Homo sapiens Cyclin-G-associated kinase (GAK) (entries 1 to 227 of 681)

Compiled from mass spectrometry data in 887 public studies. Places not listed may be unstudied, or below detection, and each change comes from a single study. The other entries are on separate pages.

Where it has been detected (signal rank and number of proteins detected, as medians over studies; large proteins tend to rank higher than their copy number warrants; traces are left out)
umbilical cord blood	no. 150 of 2200 (1 study)
intestinal organoid monolayers (Homo sapiens with microbial community)	no. 500 of 6300 (1 study)
renal proximal tubular epithelial cells (Homo sapiens with BK polyomavirus)	no. 550 of 7500 (1 study)
cultured breast cell line	no. 540 of 6900 (1 study)
renal proximal tubular epithelial cells	no. 570 of 7500 (1 study)
MCF7 and T47D cells	no. 580 of 7400 (1 study)
urothelial cells	no. 610 of 7500 (1 study)
urothelial cells (Homo sapiens with BK polyomavirus)	no. 620 of 7500 (1 study)
MEL202 R625G-DEG cells	no. 740 of 7900 (1 study)
fibroblasts (Homo sapiens with human cytomegalovirus)	no. 720 of 6600 (1 study)
HFFF2 cells (Homo sapiens with Human betaherpesvirus 5)	no. 780 of 6800 (1 study)
KM12C cells	no. 800 of 6800 (1 study)
THP-1 macrophages (Homo sapiens with Vaccinia virus)	no. 830 of 7200 (1 study)
GSC456 glioblastoma stem cells	no. 820 of 7000 (1 study)
KM12L4a cells	no. 750 of 5600 (1 study)
pleura	no. 800 of 5500 (1 study)
NALM-6 cells	no. 1000 of 8100 (1 study)
ovarian clear cell carcinoma cells	no. 880 of 6100 (1 study)
LS180 cells	no. 1200 of 11000 (1 study)
lung microvascular endothelial cells	no. 790 of 4600 (1 study)
CA1 region of hippocampus	no. 860 of 5300 (1 study)
U1 cells (Homo sapiens with Human immunodeficiency virus 1)	no. 950 of 6400 (1 study)
NCI-H1568 cells	no. 1100 of 7200 (1 study)
KM12SM cells	no. 1000 of 6700 (1 study)
RC-K8 cells	no. 1100 of 7800 (1 study)
mesangial cells	no. 1100 of 6800 (1 study)
bone marrow mesenchymal stem cells	no. 1100 of 7100 (1 study)
fibroblasts (Homo sapiens with Murine respirovirus)	no. 1100 of 7300 (1 study)
MRC-5 cells (Homo sapiens with Simian adenovirus Y25 with Severe acute respiratory syndrome coronavirus 2)	no. 1000 of 5900 (1 study)
MKN45 cells	no. 670 of 2400 (1 study)
Huh7 cells (Homo sapiens with MERS coronavirus)	no. 1100 of 6900 (1 study)
Huh7 cells (Homo sapiens with SARS coronavirus)	no. 1100 of 6500 (1 study)
prefrontal cortex	no. 1300 of 8500 (1 study)
JJN-3 cells	no. 1300 of 8400 (1 study)
iPSC-derived microglia	no. 1200 of 6700 (2 studies, 670 to 1600)
SKM-1 cells	no. 1100 of 6000 (1 study)
pancreatic stellate cells	no. 930 of 4200 (1 study)
GP2d cells	no. 1100 of 6200 (1 study)
HFFF-TERT fibroblasts (Homo sapiens with Human betaherpesvirus 5)	no. 1200 of 7000 (2 studies, 920 to 1500)
TIG-3 cells	no. 1200 of 6700 (1 study)
kidney cortex	no. 1200 of 6200 (1 study)
blood platelets	no. 920 of 3700 (2 studies, 610 to 1200)
HPAC cells	no. 1200 of 6100 (1 study)
kidney tubulointerstitium	no. 1300 of 6800 (1 study)
HFFF-TERT fibroblasts (Homo sapiens with human cytomegalovirus)	no. 1200 of 5800 (1 study)
A549 cells (Homo sapiens with Simian adenovirus Y25 with Severe acute respiratory syndrome coronavirus 2)	no. 1200 of 6400 (1 study)
NCI-H929 cells	no. 1400 of 8500 (1 study)
iPSC-derived neural cells	no. 1400 of 8300 (1 study)
LS1034 cells	no. 1400 of 7900 (1 study)
TEX cells	no. 1300 of 6800 (1 study)
1321N1 cells	no. 1700 of 11000 (1 study)
B cells	no. 1100 of 4900 (2 studies, 820 to 1500)
HFFF-TERT fibroblasts	no. 1400 of 6900 (2 studies, 1300 to 1400)
peripheral blood mononuclear cells	no. 1300 of 6100 (4 studies, 810 to 2400)
HFFF-TERT fibroblasts (Homo sapiens with Vaccinia virus)	no. 1400 of 6900 (2 studies)
synovial membrane	no. 1400 of 7000 (1 study)
Ishikawa cells	no. 1400 of 6800 (1 study)
Huh7 cells (Homo sapiens with Severe acute respiratory syndrome coronavirus 2)	no. 1500 of 7600 (1 study)
A549-hACE2 cells	no. 1400 of 6700 (1 study)
A549-hACE2 cells (Homo sapiens with Severe acute respiratory syndrome coronavirus 2)	no. 1400 of 6700 (1 study)
kidney tubular epithelial cells	no. 1600 of 9200 (1 study)
NB4 cells	no. 1200 of 4900 (2 studies, 1000 to 1400)
colon goblet cells	no. 1400 of 6800 (1 study)
memory T cells	no. 1300 of 5500 (1 study)
HFFF2 cells	no. 1400 of 6700 (1 study)
EOL-1 cells	no. 1300 of 5900 (1 study)
iPSC-derived macrophages	no. 1300 of 5300 (3 studies, 1200 to 2100)
GAMG cells	no. 1500 of 7000 (2 studies, 1400 to 1600)
T2 cells	no. 1200 of 4700 (1 study)
OCI-AML5 cells	no. 1400 of 5900 (1 study)
Hep3B2.1-7 cells	no. 1400 of 6600 (1 study)
PL-21 cells	no. 1400 of 5700 (1 study)
intestinal epithelial cell monolayers	no. 1300 of 5500 (1 study)
colon organoids	no. 1300 of 5400 (2 studies, 820 to 1800)
SNU-C5 cells (Homo sapiens with Escherichia coli)	no. 1700 of 9100 (1 study)
osteosarcoma cells	no. 1500 of 7100 (1 study)
NCI-H2030 cells	no. 1400 of 6200 (1 study)
cancer cell lines	no. 1500 of 6900 (2 studies, 920 to 2100)
KM12 cells	no. 1400 of 5500 (2 studies, 1100 to 1700)
retinal pigment epithelium	no. 1600 of 7100 (1 study)
NUGC-4 cells	no. 900 of 2300 (1 study)
HFE145 cells	no. 920 of 2400 (1 study)
organotypic epidermis	no. 1500 of 6700 (1 study)
KBM-7 cells	no. 1600 of 7500 (1 study)
LNCaP AI cells	no. 1500 of 6700 (1 study)
osteoblasts	no. 1600 of 7100 (1 study)
liver spheroids	no. 1500 of 5900 (1 study)
macrophages	no. 1200 of 3600 (2 studies, 1000 to 1300)
SCC13 cells	no. 1300 of 4400 (1 study)
SNU-423 cells	no. 1600 of 6600 (1 study)
hepatic progenitor cells	no. 1100 of 3400 (1 study)
MDA-MB-231-LM2 cells	no. 1400 of 5600 (1 study)
kidney tubules	no. 1400 of 5000 (1 study)
Mono-Mac-6 cells	no. 1500 of 6000 (1 study)
OCI-Ly1 cells	no. 1700 of 7900 (1 study)
SNU-C5 cells	no. 1800 of 8000 (1 study)
1BR3-hTERT cells	no. 1700 of 7400 (1 study)
U937 cells	no. 1500 of 5400 (6 studies, 870 to 1800)
tumor	no. 1600 of 6200 (1 study)
293T cells	no. 1700 of 7600 (1 study)
colon	no. 1300 of 4400 (5 studies, 1100 to 2300)
circulating osteoprogenitor cells	no. 1100 of 2900 (1 study)
mature monocyte-derived dendritic cells (Homo sapiens with human herpesvirus 2)	no. 1300 of 3800 (1 study)
293T cells (Homo sapiens with Severe acute respiratory syndrome coronavirus 2)	no. 1800 of 7600 (1 study)
hepatocyte-like cells	no. 1200 of 3300 (1 study)
KG-1a cells	no. 1600 of 6000 (1 study)
MRC-5 cells	no. 1400 of 4700 (2 studies, 1100 to 1700)
Huh7 cells	no. 1800 of 7600 (7 studies, 1200 to 3100)
iPSC-derived neuronal cells	no. 1800 of 7600 (1 study)
transplanted colon organoids	no. 1400 of 4700 (1 study)
ML-2 cells	no. 1600 of 5800 (1 study)
MM6 cells	no. 1600 of 5900 (1 study)
CHP-212 cells	no. 930 of 1900 (1 study)
RCC4 cells	no. 1700 of 6300 (1 study)
naive T cells	no. 1600 of 5400 (1 study)
SeAx cells	no. 1300 of 3500 (1 study)
Panc 10.05 cells	no. 1600 of 5500 (1 study)
jejunal enterocytes	no. 1700 of 6200 (1 study)
Huh7 cells (Homo sapiens with Poliovirus)	no. 910 of 1800 (1 study)
pancreatic neuroendocrine neoplasm	no. 1800 of 7000 (1 study)
H1299 cells	no. 1900 of 7300 (3 studies, 1700 to 2800)
testis	no. 1700 of 5700 (1 study)
perirhinal cortex	no. 1500 of 4900 (1 study)
coronary artery smooth muscle cells	no. 1400 of 3800 (1 study)
entorhinal cortex	no. 1500 of 4800 (1 study)
breast tumor	no. 1500 of 4600 (5 studies, 1300 to 1700)
Kasumi-1 cells	no. 1500 of 4500 (3 studies, 1200 to 1500)
liver sinusoidal endothelial cells	no. 1800 of 6800 (1 study)
BT-549 cells	no. 1900 of 7000 (3 studies, 1800 to 3000)
enteroids	no. 1800 of 6300 (1 study)
BJ-5ta cells	no. 1800 of 6400 (1 study)
A375R cells	no. 1700 of 5600 (1 study)
SD-1 cells	no. 1700 of 5700 (1 study)
Flp-In 293 cells	no. 2000 of 7700 (1 study)
monocyte-derived mature dendritic cells (Homo sapiens with Human alphaherpesvirus 2)	no. 1400 of 3900 (1 study)
ME-1 cells	no. 1700 of 5800 (1 study)
T24 cells	no. 1700 of 5700 (3 studies, 830 to 4400)
SaOS-2 cells	no. 1900 of 7000 (1 study)
naive pluripotent stem cells	no. 1500 of 4300 (1 study)
esophagus	no. 1800 of 5800 (3 studies, 1100 to 2200)
MDA-MB-468 cells	no. 1900 of 6700 (3 studies, 1000 to 2500)
HLE-B3 cells	no. 1600 of 4600 (1 study)
giant cell tumor of bone cells	no. 1900 of 7000 (1 study)
foreskin fibroblasts	no. 2000 of 7200 (1 study)
MUTZ-3 cells	no. 1500 of 4200 (1 study)
cholangiocytes	no. 2000 of 7500 (1 study)
OCI-AML2 cells	no. 1700 of 5200 (2 studies, 1600 to 1700)
pancreatic tumor	no. 2100 of 8200 (2 studies, 1600 to 2700)
monocyte-derived mature dendritic cells	no. 1500 of 3900 (1 study)
podocytes	no. 1200 of 2400 (1 study)
blood	no. 1400 of 3400 (1 study)
blood serum	no. 860 of 1300 (1 study)
lentoid bodies	no. 2200 of 8700 (1 study)
thymus	no. 1300 of 3100 (1 study)
mature monocyte-derived dendritic cells	no. 1500 of 3800 (1 study)
mesenchymal stem cells	no. 2000 of 6900 (2 studies, 1900 to 2100)
mature monocyte-derived dendritic cells (Homo sapiens with human herpesvirus 1)	no. 1500 of 3800 (1 study)
NB1 cells	no. 2200 of 8300 (2 studies, 1000 to 3400)
cancer-associated fibroblasts	no. 2000 of 6700 (2 studies, 760 to 3200)
placenta barrier model	no. 2000 of 7000 (1 study)
iPSC-derived retinal pigment epithelium	no. 2100 of 7600 (1 study)
monocyte-derived macrophages	no. 1800 of 5700 (7 studies, 1300 to 3000)
monocyte-derived mature dendritic cells (Homo sapiens with Human alphaherpesvirus 1)	no. 1500 of 3900 (1 study)
THP-1 macrophages	no. 1700 of 4800 (8 studies, middle half 1300 to 2100)
NT2-D1 cells	no. 1700 of 4800 (1 study)
ABC-1 cells	no. 1400 of 3300 (1 study)
substantia nigra	no. 1700 of 5000 (2 studies, 820 to 2700)
T-ALL cells	no. 2100 of 7500 (1 study)
dermal lymphatic endothelial cells	no. 1700 of 4600 (1 study)
temporal cortex	no. 1700 of 4800 (2 studies, 1200 to 2200)
SIG-M5 cells	no. 1900 of 5800 (1 study)
blood neutrophils	no. 1500 of 3900 (8 studies, middle half 1100 to 1900)
DKFZ-BT66 cells	no. 1900 of 5700 (1 study)
low-density neutrophils	no. 1400 of 3200 (1 study)
iPSC-derived cortical neurons	no. 1700 of 4600 (1 study)
MCF-7 cells	no. 1700 of 4700 (29 studies, middle half 1100 to 2400)
Capan-2 cells	no. 1800 of 4900 (1 study)
U251 cells	no. 2000 of 6600 (2 studies, 1300 to 2800)
RKO cells	no. 1900 of 5900 (7 studies, 1200 to 2300)
colorectal cancer organoids	no. 2000 of 6300 (2 studies, 660 to 3300)
PLB-985 cells	no. 1900 of 5900 (1 study)
T47D cells	no. 1900 of 5700 (4 studies, 600 to 2300)
THP-1 cells (Homo sapiens with Semliki Forest virus)	no. 1800 of 4900 (1 study)
AsPC-1 cells	no. 1800 of 5300 (2 studies, 1600 to 2100)
OCI-AML3 cells	no. 1700 of 4300 (3 studies, 1500 to 2500)
CD4+CCR6+ T cells	no. 1800 of 5000 (1 study)
mammary xenograft tumor (Homo sapiens with Mus musculus)	no. 2300 of 8100 (1 study)
platelets	no. 1500 of 3500 (4 studies, 1100 to 1900)
adrenal medulla	no. 1300 of 2400 (1 study)
Ewing sarcoma xenograft tumors (Homo sapiens with Mus musculus)	no. 1900 of 5600 (1 study)
HK-2 cells (Homo sapiens with Severe acute respiratory syndrome coronavirus 2)	no. 1700 of 4300 (1 study)
CD34+ hematopoietic stem/progenitor cells	no. 2100 of 7000 (1 study)
HCT-15 cells	no. 2000 of 5900 (2 studies, 1200 to 2700)
nasal mucosa	no. 1600 of 4000 (1 study)
esophageal epithelium	no. 1300 of 2500 (1 study)
glioblastoma cells	no. 2100 of 6400 (5 studies, 1000 to 2800)
bronchial epithelial cells (Homo sapiens with Severe acute respiratory syndrome coronavirus 2)	no. 1900 of 5400 (1 study)
MCF10A cells	no. 2200 of 7200 (5 studies, 1200 to 3600)
CD3+ T cells	no. 1400 of 3100 (1 study)
bronchial epithelial cells (Homo sapiens with Severe acute respiratory syndrome-related coronavirus)	no. 1900 of 5400 (1 study)
lymphoma cell lines	no. 2500 of 9100 (1 study)
stem cell-derived cerebral organoids	no. 1900 of 5600 (1 study)
SW620 cells	no. 2100 of 6700 (4 studies, 1500 to 2900)
HCT116 cells	no. 2000 of 5700 (29 studies, middle half 1500 to 2200)
white matter	no. 2200 of 6900 (1 study)
hTERT RPE-1 cells	no. 2200 of 7100 (3 studies, 840 to 3600)
Calu-3 cells (Homo sapiens with Severe acute respiratory syndrome coronavirus 2)	no. 2300 of 7400 (3 studies, 1400 to 3000)
sputum	no. 1300 of 2600 (1 study)
bone marrow plasma cells	no. 1700 of 4400 (2 studies, 1600 to 1900)
intermediate monocytes	no. 1700 of 4100 (1 study)
hippocampus	no. 1700 of 4200 (3 studies, 710 to 1800)
D283 Med cells	no. 2600 of 9600 (1 study)
cultured cancer cells	no. 2400 of 8300 (1 study)
A-498 cells	no. 1900 of 5300 (2 studies, 1600 to 2300)
THP-1 cells	no. 2000 of 5500 (14 studies, middle half 1500 to 2400)
Ewing sarcoma cells	no. 2300 of 7300 (1 study)
PNT1A cells	no. 1900 of 5300 (1 study)
BT-20 cells	no. 2100 of 6000 (2 studies, 1400 to 2800)
skeletal muscle fibers	no. 1400 of 2800 (2 studies, 1300 to 1600)
dental plaque (microbial community with Homo sapiens)	no. 1300 of 2500 (1 study)
Jurkat cells	no. 2200 of 6500 (13 studies, middle half 1700 to 2900)
ovarian tumor	no. 2300 of 7300 (3 studies, 2300 to 3400)
blood outgrowth endothelial cells	no. 2400 of 8300 (1 study)
embryoid bodies	no. 2300 of 7200 (1 study)
activated CD4+ T cells	no. 1600 of 3400 (1 study)
H4 cells	no. 1900 of 5100 (1 study)
MOLT-4 cells	no. 2000 of 5600 (2 studies, 1400 to 2600)